# CTHT_0006820 – RuvB-like helicase, Chaetomium thermophilum

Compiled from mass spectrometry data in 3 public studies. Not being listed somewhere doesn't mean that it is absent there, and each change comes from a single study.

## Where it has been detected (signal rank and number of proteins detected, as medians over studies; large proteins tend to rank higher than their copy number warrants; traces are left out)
• mycelium: rank 630 of 3700 (1 study)
• cultured cells: rank 1000 of 5000 (1 study)

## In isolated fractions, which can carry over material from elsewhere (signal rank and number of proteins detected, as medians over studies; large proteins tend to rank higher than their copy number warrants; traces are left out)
• cultured cells, high-molecular-weight SEC fractions: rank 400 of 3000 (1 study)